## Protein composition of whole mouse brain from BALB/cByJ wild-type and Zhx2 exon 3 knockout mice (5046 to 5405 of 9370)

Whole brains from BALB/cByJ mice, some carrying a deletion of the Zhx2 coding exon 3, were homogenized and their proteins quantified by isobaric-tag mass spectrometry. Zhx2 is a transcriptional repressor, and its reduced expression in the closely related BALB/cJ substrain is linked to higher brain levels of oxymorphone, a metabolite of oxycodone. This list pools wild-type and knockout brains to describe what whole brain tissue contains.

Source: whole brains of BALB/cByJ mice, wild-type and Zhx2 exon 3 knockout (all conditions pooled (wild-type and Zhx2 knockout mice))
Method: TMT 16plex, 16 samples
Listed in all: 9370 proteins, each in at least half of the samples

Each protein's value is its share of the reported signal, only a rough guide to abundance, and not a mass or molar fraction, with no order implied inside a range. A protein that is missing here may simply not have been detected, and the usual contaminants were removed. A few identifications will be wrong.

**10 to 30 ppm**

| symbol | accession | description |
| --- | --- | --- |
| Abhd17a | Q99JW1 | Alpha/beta hydrolase domain-containing protein 17A |
| Adcyap1 | O70176 | Pituitary adenylate cyclase-activating polypeptide |
| Adpgk | Q8VDL4 | ADP-dependent glucokinase |
| Adrm1 | Q9JKV1 | Proteasomal ubiquitin receptor ADRM1 |
| Afap1 | Q80YS6 | Actin filament-associated protein 1 |
| Aifm2 | Q8BUE4 | Ferroptosis suppressor protein 1 |
| Alg1 | Q921Q3 | Chitobiosyldiphosphodolichol beta-mannosyltransferase |
| Amacr | O09174 | Alpha-methylacyl-CoA racemase |
| Angel2 | Q8K1C0 | Protein angel homolog 2 |
| Anks1a | P59672 | Ankyrin repeat and SAM domain-containing protein 1A |
| Ano3 | A2AHL1 | Anoctamin-3 |
| Arhgap10 | Q6Y5D8 | Rho GTPase-activating protein 10 |
| Arhgap17 | Q3UIA2 | Rho GTPase-activating protein 17 |
| Arid2 | E9Q7E2 | AT-rich interactive domain-containing protein 2 |
| Armcx3 | Q8BHS6 | Armadillo repeat-containing X-linked protein 3 |
| Arnt2 | Q61324 | Aryl hydrocarbon receptor nuclear translocator 2 |
| Ascc1 | Q9D8Z1 | Activating signal cointegrator 1 complex subunit 1 |
| Asphd2 | Q80VP9 | Aspartate beta-hydroxylase domain-containing protein 2 |
| Atp11a | P98197 | Phospholipid-transporting ATPase IH |
| Atp9b | P98195 | Probable phospholipid-transporting ATPase IIB |
| Aup1 | P70295 | Lipid droplet-regulating VLDL assembly factor AUP1 |
| B4galnt1 | Q09200 | Beta-1,4 N-acetylgalactosaminyltransferase 1 |
| Bbs2 | Q9CWF6 | BBSome complex member BBS2 |
| Brd3 | Q8K2F0 | Bromodomain-containing protein 3 |
| Brd9 | Q3UQU0 | Bromodomain-containing protein 9 |
| Bysl | O54825 | Bystin |
| C1qb | P14106 | Complement C1q subcomponent subunit B |
| Cabp1 | Q9JLK7 | Calcium-binding protein 1 |
| Cachd1 | Q6PDJ1 | VWFA and cache domain-containing protein 1 |
| Camta2 | Q80Y50 | Calmodulin-binding transcription activator 2 |
| Cav1 | P49817 | Caveolin-1 |
| Ccdc85b | Q6PDY0 | Coiled-coil domain-containing protein 85B |
| Ccnt1 | Q9QWV9 | Cyclin-T1 |
| Ccp110 | Q7TSH4 | Centriolar coiled-coil protein of 110 kDa |
| Cd38 | P56528 | ADP-ribosyl cyclase/cyclic ADP-ribose hydrolase 1 |
| Cd82 | P40237 | CD82 antigen |
| Cdh15 | P33146 | Cadherin-15 |
| Cdh7 | Q8BM92 | Cadherin-7 |
| Cdh8 | P97291 | Cadherin-8 |
| Cdh9 | P70407 | Cadherin-9 |
| Cdk12 | Q14AX6 | Cyclin-dependent kinase 12 |
| Cerk | Q8K4Q7 | Ceramide kinase |
| Cers6 | Q8C172 | Ceramide synthase 6 |
| Cfap300 | Q8CC70 | Cilia- and flagella-associated protein 300 |
| Cfb | P04186 | Complement factor B |
| Chga | P26339 | Chromogranin-A |
| Chlsn | Q9CXL3 | Cholesin |
| Chmp6 | P0C0A3 | Charged multivesicular body protein 6 |
| Cic | Q924A2 | Protein capicua homolog |
| Cirbp | P60824 | Cold-inducible RNA-binding protein |
| Cnbp | P53996 | CCHC-type zinc finger nucleic acid binding protein |
| Coa3 | Q9D2R6 | Cytochrome c oxidase assembly factor 3 homolog, mitochondrial |
| Coasy | Q9DBL7 | Bifunctional coenzyme A synthase |
| Commd4 | Q9CQ02 | COMM domain-containing protein 4 |
| Commd6 | Q3V4B5 | COMM domain-containing protein 6 |
| Comtd1 | Q8BIG7 | Catechol O-methyltransferase domain-containing protein 1 |
| Copz1 | P61924 | Coatomer subunit zeta-1 |
| Cox15 | Q8BJ03 | Heme A synthase COX15 |
| Cox7a2l | Q61387 | Cytochrome c oxidase subunit 7A2-like, mitochondrial |
| Cptp | Q8BS40 | Ceramide-1-phosphate transfer protein |
| Ctsl | P06797 | Procathepsin L |
| Cyb5a | P56395 | Cytochrome b5 |
| Cybc1 | Q3TYS2 | Cytochrome b-245 chaperone 1 |
| Cyp2s1 | Q9DBX6 | Cytochrome P450 2S1 |
| D17h6s53e | Q9Z1R4 | Uncharacterized protein C6orf47 homolog |
| Daglb | Q91WC9 | Diacylglycerol lipase-beta |
| Ddn | Q80TS7 | Dendrin |
| Ddx25 | Q9QY15 | ATP-dependent RNA helicase DDX25 |
| Dennd6b | Q9D9V7 | Protein DENND6B |
| Disp2 | Q8CIP5 | Protein dispatched homolog 2 |
| Dock2 | Q8C3J5 | Dedicator of cytokinesis protein 2 |
| Dpf2 | Q61103 | Zinc finger protein ubi-d4 |
| Dscaml1 | Q4VA61 | Cell adhesion molecule DSCAML1 |
| Dtnb | O70585 | Dystrobrevin beta |
| Dus2 | Q9D7B1 | tRNA-dihydrouridine(20) synthase [NAD(P)+]-like |
| Dusp7/Dusp6 | Q91Z46 | Dual specificity protein phosphatase 7 |
| Dync2i1 | Q8C761 | Cytoplasmic dynein 2 intermediate chain 1 |
| Edem3 | Q2HXL6 | ER degradation-enhancing alpha-mannosidase-like protein 3 |
| Eepd1 | Q3TGW2 | Endonuclease/exonuclease/phosphatase family domain-containing protein 1 |
| Egln1 | Q91YE3 | Egl nine homolog 1 |
| Eif2ak2 | Q03963 | Interferon-induced, double-stranded RNA-activated protein kinase |
| Eif6 | O55135 | Eukaryotic translation initiation factor 6 |
| Elac1 | Q8VEB6 | Zinc phosphodiesterase ELAC protein 1 |
| Elfn1 | Q8C8T7 | Protein ELFN1 |
| Enoph1 | Q8BGB7 | Enolase-phosphatase E1 |
| Enpp4 | Q8BTJ4 | Bis(5'-adenosyl)-triphosphatase enpp4 |
| Epha6 | Q62413 | Ephrin type-A receptor 6 |
| Etnppl | Q8BWU8 | Ethanolamine-phosphate phospho-lyase |
| Exosc7 | Q9D0M0 | Exosome complex exonuclease RRP42 |
| Extl2 | Q9ES89 | Exostosin-like 2 |
| F8a1 | Q00558 | 40-kDa huntingtin-associated protein |
| Fam110b | Q8C739 | Protein FAM110B |
| Fam98b | Q80VD1 | Protein FAM98B |
| Fastkd2 | Q922E6 | FAST kinase domain-containing protein 2, mitochondrial |
| Fbxl15 | Q91W61 | F-box/LRR-repeat protein 15 |
| Fbxl17 | Q9QZN1 | F-box/LRR-repeat protein 17 |
| Fbxo31 | Q3TQF0 | F-box only protein 31 |
| Fbxo4 | Q8CHQ0 | F-box only protein 4 |
| Fez1 | Q8K0X8 | Fasciculation and elongation protein zeta-1 |
| Fgd6 | Q69ZL1 | FYVE, RhoGEF and PH domain-containing protein 6 |
| Fhod3 | Q76LL6 | FH1/FH2 domain-containing protein 3 |
| Flrt1 | Q6RKD8 | Leucine-rich repeat transmembrane protein FLRT1 |
| Flywch1 | Q8CI03 | FLYWCH-type zinc finger-containing protein 1 |
| Fmn1 | Q05860 | Formin-1 |
| Foxk2 | Q3UCQ1 | Forkhead box protein K2 |
| Frg1 | P97376 | Protein FRG1 |
| Fuca1 | Q99LJ1 | Tissue alpha-L-fucosidase |
| Fut8 | Q9WTS2 | Alpha-(1,6)-fucosyltransferase |
| Fv1 | P70213 | Friend virus susceptibility protein 1 |
| Gabpa | Q00422 | GA-binding protein alpha chain |
| Galc | P54818 | Galactocerebrosidase |
| Galnt17 | Q7TT15 | Polypeptide N-acetylgalactosaminyltransferase 17 |
| Ggt1 | Q60928 | Glutathione hydrolase 1 proenzyme |
| Ghdc | Q99J23 | GH3 domain-containing protein |
| Gls2 | Q571F8 | Glutaminase liver isoform, mitochondrial |
| Glyctk | Q8QZY2 | Glycerate kinase |
| Gne | Q91WG8 | Bifunctional UDP-N-acetylglucosamine 2-epimerase/N-acetylmannosamine kinase |
| Gnptab | Q69ZN6 | N-acetylglucosamine-1-phosphotransferase subunits alpha/beta |
| GOLGA7B | Q9D428 | Golgin subfamily A member 7B |
| Golph3l | Q8R088 | Golgi phosphoprotein 3-like |
| Gorab | Q8BRM2 | RAB6-interacting golgin |
| Gpat4 | Q8K2C8 | Glycerol-3-phosphate acyltransferase 4 |
| Gpr162 | Q3UN16 | Probable G-protein coupled receptor 162 |
| Gpsm2 | Q8VDU0 | G-protein-signaling modulator 2 |
| Grm8 | P47743 | Metabotropic glutamate receptor 8 |
| Hcn4 | O70507 | Potassium/sodium hyperpolarization-activated cyclic nucleotide-gated channel 4 |
| Hexd | Q3U4H6 | Hexosaminidase D |
| Hint3 | Q9CPS6 | Adenosine 5'-monophosphoramidase HINT3 |
| Hltf | Q6PCN7 | Helicase-like transcription factor |
| Hmbs | P22907 | Porphobilinogen deaminase |
| Hmga1 | P17095 | High mobility group protein HMG-I/HMG-Y |
| Hpf1 | Q8CFE2 | Histone PARylation factor 1 |
| Hrg | Q9ESB3 | Histidine-rich glycoprotein |
| Hs2st1 | Q8R3H7 | Heparan sulfate 2-O-sulfotransferase 1 |
| Hscb | Q8K3A0 | Iron-sulfur cluster co-chaperone protein HscB |
| Hsf1 | P38532 | Heat shock factor protein 1 |
| Htra1 | Q9R118 | Serine protease HTRA1 |
| Hycc1 | Q6P9N1 | Hyccin |
| Iglon5 | Q8HW98 | IgLON family member 5 |
| Il6st | Q00560 | Interleukin-6 receptor subunit beta |
| Ints12 | Q9D168 | Integrator complex subunit 12 |
| Ipo11 | Q8K2V6 | Importin-11 |
| Irs1 | P35569 | Insulin receptor substrate 1 |
| Itgb5 | O70309 | Integrin beta-5 |
| Jak2 | Q62120 | Tyrosine-protein kinase JAK2 |
| Jmjd6 | Q9ERI5 | Bifunctional arginine demethylase and lysyl-hydroxylase JMJD6 |
| Kcnq5 | Q9JK45 | Potassium voltage-gated channel subfamily KQT member 5 |
| Kifc2 | O08672 | Kinesin-like protein KIFC2 |
| Kirrel3 | Q8BR86 | Kin of IRRE-like protein 3 |
| Klhdc4 | Q921I2 | Kelch domain-containing protein 4 |
| Kpna6 | O35345 | Importin subunit alpha-7 |
| Larp4 | Q8BWW4 | La-related protein 4 |
| Lclat1 | Q3UN02 | Lysocardiolipin acyltransferase 1 |
| Lhfpl4 | Q5U4E0 | LHFPL tetraspan subfamily member 4 protein |
| Lrp4 | Q8VI56 | Low-density lipoprotein receptor-related protein 4 |
| Lrrc75a | Q7TSF4 | Leucine-rich repeat-containing protein 75A |
| Lrrc8b | Q5DU41 | Volume-regulated anion channel subunit LRRC8B |
| Lsg1 | Q3UM18 | Large subunit GTPase 1 homolog |
| Lsm6 | P62313 | U6 snRNA-associated Sm-like protein LSm6 |
| Lss | Q8BLN5 | Lanosterol synthase |
| Luzp2 | Q8BGY3 | Leucine zipper protein 2 |
| Macroh2a1 | Q9QZQ8 | Core histone macro-H2A.1 |
| Man1b1 | A2AJ15 | Endoplasmic reticulum mannosyl-oligosaccharide 1,2-alpha-mannosidase |
| Map3k10 | Q66L42 | Mitogen-activated protein kinase kinase kinase 10 |
| Map6d1 | Q14BB9 | MAP6 domain-containing protein 1 |
| Mcee | Q9D1I5 | Methylmalonyl-CoA epimerase, mitochondrial |
| Mcm3ap | Q9WUU9 | Germinal-center associated nuclear protein |
| Med14 | A2ABV5 | Mediator of RNA polymerase II transcription subunit 14 |
| Med17 | Q8VCD5 | Mediator of RNA polymerase II transcription subunit 17 |
| Mef2c | Q8CFN5 | Myocyte-specific enhancer factor 2C |
| Mettl13 | Q91YR5 | eEF1A lysine and N-terminal methyltransferase |
| Micos10 | Q7TNS2 | MICOS complex subunit Mic10 |
| Mid1ip1 | Q9CQ20 | Mid1-interacting protein 1 |
| Mindy1 | Q76LS9 | Ubiquitin carboxyl-terminal hydrolase MINDY-1 |
| Mkrn2 | Q9ERV1 | E3 ubiquitin-protein ligase makorin-2 |
| Mmtag2 | Q99LX5 | Multiple myeloma tumor-associated protein 2 homolog |
| Mri1 | Q9CQT1 | Methylthioribose-1-phosphate isomerase |
| Mrpl12 | Q9DB15 | Large ribosomal subunit protein bL12m |
| Mrpl38 | Q8K2M0 | Large ribosomal subunit protein mL38 |
| Mrps21 | P58059 | Small ribosomal subunit protein bS21m |
| Mtg1 | Q8R2R6 | Mitochondrial ribosome-associated GTPase 1 |
| Mtres1 | Q9CQF4 | Mitochondrial transcription rescue factor 1 |
| Mtss1 | Q8R1S4 | Protein MTSS 1 |
| Mvb12b | Q6KAU4 | Multivesicular body subunit 12B |
| Mvd | Q99JF5 | Diphosphomevalonate decarboxylase |
| Mycbp | Q9EQS3 | c-Myc-binding protein |
| Myl1 | P05977 | Myosin light chain 1/3, skeletal muscle isoform |
| Myl4 | P09541 | Myosin light chain 4 |
| Nacc2 | Q9DCM7 | Nucleus accumbens-associated protein 2 |
| Ncoa2 | Q61026 | Nuclear receptor coactivator 2 |
| Ndufaf3 | Q9JKL4 | NADH dehydrogenase [ubiquinone] 1 alpha subcomplex assembly factor 3 |
| Necap2 | Q9D1J1 | Adaptin ear-binding coat-associated protein 2 |
| Nek4 | Q9Z1J2 | Serine/threonine-protein kinase Nek4 |
| Nfib | P97863 | Nuclear factor 1 B-type |
| Nfkb1 | P25799 | Nuclear factor NF-kappa-B p105 subunit |
| Niban1 | Q3UW53 | Protein Niban 1 |
| Nicn1 | Q9CQM0 | Nicolin-1 |
| Nip7 | Q9CXK8 | 60S ribosome subunit biogenesis protein NIP7 homolog |
| Nlgn1 | Q99K10 | Neuroligin-1 |
| Nlgn4l | B0F2B4 | Neuroligin 4-like |
| Nmd3 | Q99L48 | 60S ribosomal export protein NMD3 |
| Nop2 | Q922K7 | 28S rRNA (cytosine-C(5))-methyltransferase |
| Npr2 | Q6VVW5 | Atrial natriuretic peptide receptor 2 |
| Nprl2 | Q9WUE4 | GATOR1 complex protein NPRL2 |
| Nrsn1 | P97799 | Neurensin-1 |
| Nsd3 | Q6P2L6 | Histone-lysine N-methyltransferase NSD3 |
| Nudt12 | Q9DCN1 | NAD-capped RNA hydrolase NUDT12 |
| Orm1 | Q60590 | Alpha-1-acid glycoprotein 1 |
| Otulin | Q3UCV8 | Ubiquitin thioesterase otulin |
| Oxsm | Q9D404 | 3-oxoacyl-[acyl-carrier-protein] synthase, mitochondrial |
| Pag1 | Q3U1F9 | Phosphoprotein associated with glycosphingolipid-enriched microdomains 1 |
| Paip2b | Q91W45 | Polyadenylate-binding protein-interacting protein 2B |
| Pan3 | Q640Q5 | PAN2-PAN3 deadenylation complex subunit Pan3 |
| Patl1 | Q3TC46 | Protein PAT1 homolog 1 |
| Pcbd1 | P61458 | Pterin-4-alpha-carbinolamine dehydratase |
| Pcdha4/Pcdha7/Pcdha9 | O88689 | Protocadherin alpha-4 |
| Pcdhga4 | Q91XY4 | Protocadherin gamma-A4 |
| Pcp2 | P12660 | Purkinje cell protein 2 |
| Pcp4l1 | Q6W8Q3 | Purkinje cell protein 4-like protein 1 |
| Pdcl | Q9DBX2 | Phosducin-like protein |
| Pes1 | Q9EQ61 | Pescadillo homolog |
| Phkg2 | Q9DB30 | Phosphorylase b kinase gamma catalytic chain, liver/testis isoform |
| Phlpp2 | Q8BXA7 | PH domain leucine-rich repeat-containing protein phosphatase 2 |
| Pigk | Q9CXY9 | GPI-anchor transamidase |
| Pisd | Q8BSF4 | Phosphatidylserine decarboxylase proenzyme, mitochondrial |
| Plppr2 | Q8VCY8 | Phospholipid phosphatase-related protein type 2 |
| Pnma8a | Q80VM8 | Paraneoplastic antigen-like protein 8A |
| Podxl | Q9R0M4 | Podocalyxin |
| Polr2c | P97760 | DNA-directed RNA polymerase II subunit RPB3 |
| Polr2h | Q923G2 | DNA-directed RNA polymerases I, II, and III subunit RPABC3 |
| Polr2j | O08740 | DNA-directed RNA polymerase II subunit RPB11 |
| Ppp1r14c | Q8R4S0 | Protein phosphatase 1 regulatory subunit 14C |
| Ppp4r2 | Q0VGB7 | Serine/threonine-protein phosphatase 4 regulatory subunit 2 |
| Prickle1 | Q3U5C7 | Prickle-like protein 1 |
| Prkab1 | Q9R078 | 5'-AMP-activated protein kinase subunit beta-1 |
| Prmt9 | Q3U3W5 | Protein arginine N-methyltransferase 9 |
| Prorp | Q8JZY4 | Mitochondrial ribonuclease P catalytic subunit |
| Prpf40b | Q80W14 | Pre-mRNA-processing factor 40 homolog B |
| Pter | Q60866 | N-acetyltaurine hydrolase |
| Pus1 | Q9WU56 | Pseudouridylate synthase 1 homolog |
| Q9CPS8 | Q9CPS8 | Small membrane A-kinase anchor protein |
| Q9D9H8 | Q9D9H8 | Mitochondrial protein C2orf69 homolog |
| Rab8b | P61028 | Ras-related protein Rab-8B |
| Rabif | Q91X96 | Guanine nucleotide exchange factor MSS4 |
| Rad23a | P54726 | UV excision repair protein RAD23 homolog A |
| Rad54l2 | Q99NG0 | Helicase ARIP4 |
| Ralb | Q9JIW9 | Ras-related protein Ral-B |
| Ralgds | Q03385 | Ral guanine nucleotide dissociation stimulator |
| Ralgps2 | Q9ERD6 | Ras-specific guanine nucleotide-releasing factor RalGPS2 |
| Rbm33 | Q9CXK9 | RNA-binding protein 33 |
| Rbm42 | Q91V81 | RNA-binding protein 42 |
| Rc3h2 | P0C090 | Roquin-2 |
| Rfc2 | Q9WUK4 | Replication factor C subunit 2 |
| Rfesd | Q8K2P6 | Rieske domain-containing protein |
| Rmnd5a | Q80YQ8 | E3 ubiquitin-protein ligase RMND5A |
| Rnf2 | Q9CQJ4 | E3 ubiquitin-protein ligase RING2 |
| Rnf213 | E9Q555 | E3 ubiquitin-protein ligase RNF213 |
| Rngtt | O55236 | mRNA-capping enzyme |
| Rpa3 | Q9CQ71 | Replication protein A 14 kDa subunit |
| Rpap1 | Q80TE0 | RNA polymerase II-associated protein 1 |
| Rrp1 | P56183 | Ribosomal RNA processing protein 1 homolog A |
| Rsl1d1 | Q8BVY0 | Ribosomal L1 domain-containing protein 1 |
| Rtkn | Q8C6B2 | Rhotekin |
| Rtn4rl2 | Q7M6Z0 | Reticulon-4 receptor-like 2 |
| Samd4a | Q8CBY1 | Protein Smaug homolog 1 |
| Scn3b | Q8BHK2 | Sodium channel regulatory subunit beta-3 |
| Scrn2 | Q8VCA8 | Secernin-2 |
| Sec11a | Q9R0P6 | Signal peptidase complex catalytic subunit SEC11A |
| Sec11c | Q9D8V7 | Signal peptidase complex catalytic subunit SEC11C |
| Sema4b | Q62179 | Semaphorin-4B |
| Senp3 | Q9EP97 | Sentrin-specific protease 3 |
| Serhl | Q9EPB5 | Serine hydrolase-like protein |
| Setd2 | E9Q5F9 | Histone-lysine N-methyltransferase SETD2 |
| Sfr1 | Q8BP27 | Swi5-dependent recombination DNA repair protein 1 homolog |
| Shprh | Q7TPQ3 | E3 ubiquitin-protein ligase SHPRH |
| Slain2 | Q8CI08 | SLAIN motif-containing protein 2 |
| Slc1a1 | P51906 | Excitatory amino acid transporter 3 |
| Slc25a14 | Q9Z2B2 | Brain mitochondrial carrier protein 1 |
| Slc33a1 | Q99J27 | Acetyl-coenzyme A transporter 1 |
| Slc45a1 | Q8BIV7 | Proton-associated sugar transporter A |
| Slu7 | Q8BHJ9 | Pre-mRNA-splicing factor SLU7 |
| Smad2 | Q62432 | Mothers against decapentaplegic homolog 2 |
| Smap | Q9R0P4 | Small acidic protein |
| Smarca1 | Q6PGB8 | SWI/SNF-related matrix-associated actin-dependent regulator of chromatin subfamily A member 1 |
| Smndc1 | Q8BGT7 | Survival of motor neuron-related-splicing factor 30 |
| Snrpc | Q62241 | U1 small nuclear ribonucleoprotein C |
| Snx25 | Q3ZT31 | Sorting nexin-25 |
| Spag7 | Q7TNE3 | Sperm-associated antigen 7 |
| Spire2 | Q8K1S6 | Protein spire homolog 2 |
| Srp14 | P16254 | Signal recognition particle 14 kDa protein |
| Srprb | P47758 | Signal recognition particle receptor subunit beta |
| Ssh3 | Q8K330 | Protein phosphatase Slingshot homolog 3 |
| Stac2 | Q8R1B0 | SH3 and cysteine-rich domain-containing protein 2 |
| Stambpl1 | Q76N33 | AMSH-like protease |
| Stmn2 | P55821 | Stathmin-2 |
| Strip2 | Q8C9H6 | Striatin-interacting proteins 2 |
| Synpo2 | Q91YE8 | Synaptopodin-2 |
| Syt4 | P40749 | Synaptotagmin-4 |
| Szt2 | A2A9C3 | KICSTOR complex protein SZT2 |
| Taf6 | Q62311 | Transcription initiation factor TFIID subunit 6 |
| Tceal1 | Q921P9 | Transcription elongation factor A protein-like 1 |
| Tceal3 | Q8R0A5 | Transcription elongation factor A protein-like 3 |
| Tcf4 | Q60722 | Transcription factor 4 |
| Tgfb1i1 | Q62219 | Transforming growth factor beta-1-induced transcript 1 protein |
| Timm10b | Q9WV96 | Mitochondrial import inner membrane translocase subunit Tim10 B |
| Timm17b | Q9Z0V7 | Mitochondrial import inner membrane translocase subunit Tim17-B |
| Timm23 | Q9WTQ8 | Mitochondrial import inner membrane translocase subunit Tim23 |
| Timmdc1 | Q8BUY5 | Complex I assembly factor TIMMDC1, mitochondrial |
| Tk2 | Q9R088 | Thymidine kinase 2, mitochondrial |
| Tmem109 | Q3UBX0 | Voltage-gated monoatomic cation channel TMEM109 |
| Tmem135 | Q9CYV5 | Transmembrane protein 135 |
| Tmem63b | Q3TWI9 | Mechanosensitive cation channel TMEM63B |
| Tmtc3 | Q8BRH0 | Protein O-mannosyl-transferase TMTC3 |
| Tnip1 | Q9WUU8 | TNFAIP3-interacting protein 1 |
| Tnrc6c | Q3UHC0 | Trinucleotide repeat-containing gene 6C protein |
| Tp53rkb | Q99PW4 | EKC/KEOPS complex subunit Tp53rkb |
| Trmt1 | Q3TX08 | tRNA (guanine(26)-N(2))-dimethyltransferase |
| Trpc1 | Q61056 | Short transient receptor potential channel 1 |
| Trub1 | Q8C0D0 | Pseudouridylate synthase TRUB1 |
| Tspan9 | Q8BJU2 | Tetraspanin-9 |
| Ttbk2 | Q3UVR3 | Tau-tubulin kinase 2 |
| Txndc9 | Q9CQ79 | Thioredoxin domain-containing protein 9 |
| Ube2h | P62257 | Ubiquitin-conjugating enzyme E2 H |
| Ube2j1 | Q9JJZ4 | Ubiquitin-conjugating enzyme E2 J1 |
| Ubl3 | Q9Z2M6 | Ubiquitin-like protein 3 |
| Ubl5 | Q9EPV8 | Ubiquitin-like protein 5 |
| Ubr7 | Q8BU04 | Putative E3 ubiquitin-protein ligase UBR7 |
| Ubxn2b | Q0KL01 | UBX domain-containing protein 2B |
| Ulk1 | O70405 | Serine/threonine-protein kinase ULK1 |
| Urgcp | Q5NCI0 | Up-regulator of cell proliferation |
| Uri1 | Q3TLD5 | Unconventional prefoldin RPB5 interactor |
| Use1 | Q9CQ56 | Vesicle transport protein USE1 |
| Usp20 | Q8C6M1 | Ubiquitin carboxyl-terminal hydrolase 20 |
| Usp48 | Q3V0C5 | Ubiquitin carboxyl-terminal hydrolase 48 |
| Usp54 | Q8BL06 | Ubiquitin carboxyl-terminal hydrolase 54 |
| Vav3 | Q9R0C8 | Guanine nucleotide exchange factor VAV3 |
| Vhl | P40338 | von Hippel-Lindau disease tumor suppressor |
| Vkorc1l1 | Q6TEK5 | Vitamin K epoxide reductase complex subunit 1-like protein 1 |
| Vma12 | Q5SYH2 | Vacuolar ATPase assembly protein VMA12 |
| Vma22 | Q8VE99 | Vacuolar ATPase assembly protein VMA22 |
| Vti1b | O88384 | Vesicle transport through interaction with t-SNAREs homolog 1B |
| Wdr18 | Q4VBE8 | WD repeat-containing protein 18 |
| Wdr5 | P61965 | WD repeat-containing protein 5 |
| Wdr73 | Q9CWR1 | Integrator complex assembly factor WDR73 |
| Xdh | Q00519 | Xanthine dehydrogenase/oxidase |
| Xiap | Q60989 | E3 ubiquitin-protein ligase XIAP |
| Xrcc1 | Q60596 | DNA repair protein XRCC1 |
| Ythdf2 | Q91YT7 | YTH domain-containing family protein 2 |
| Zbtb11 | G5E8B9 | Zinc finger and BTB domain-containing protein 11 |
| Zdbf2 | Q5SS00 | DBF4-type zinc finger-containing protein 2 homolog |
| Zfand1 | Q8BFR6 | AN1-type zinc finger protein 1 |
| Zfyve16 | Q80U44 | Zinc finger FYVE domain-containing protein 16 |
| Zfyve19 | Q9DAZ9 | Abscission/NoCut checkpoint regulator |
| Zhx3 | Q8C0Q2 | Zinc fingers and homeoboxes protein 3 |
| Zmat4 | Q8BZ94 | Zinc finger matrin-type protein 4 |
| Znf148 | Q61624 | Zinc finger protein 148 |
| Znf207 | Q9JMD0 | BUB3-interacting and GLEBS motif-containing protein ZNF207 |
| Znf385b | Q8BXJ8 | Zinc finger protein 385B |
| Znf532 | Q6NXK2 | Zinc finger protein 532 |
| Zrsr2-ps1 | Q64707 | U2 small nuclear ribonucleoprotein auxiliary factor 35 kDa subunit-related protein 2-like |